## Metabolites identified in ground chicken (Gallus gallus) by LC-MS/MS

Ground chicken meat was extracted with ethanol and profiled by reverse-phase liquid chromatography and positive-mode tandem mass spectrometry in a survey of many foods. Annotation relied on matching fragmentation spectra to reference libraries and therefore covers only a limited set of compounds.

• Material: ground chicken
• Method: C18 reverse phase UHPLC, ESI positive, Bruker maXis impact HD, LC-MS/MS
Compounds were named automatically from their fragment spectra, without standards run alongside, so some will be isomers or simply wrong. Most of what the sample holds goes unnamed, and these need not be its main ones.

• Anserine
• Carnosine
• Creatine
• Glutamine
• Histidine
• Phenylalanine
• Tryptophan
• Tyrosine

The histidine dipeptides carnosine and anserine, together with creatine, point to skeletal muscle as the main source of the annotated compounds. Ground meat may combine tissue from several cuts, so its composition can differ from that of a single muscle.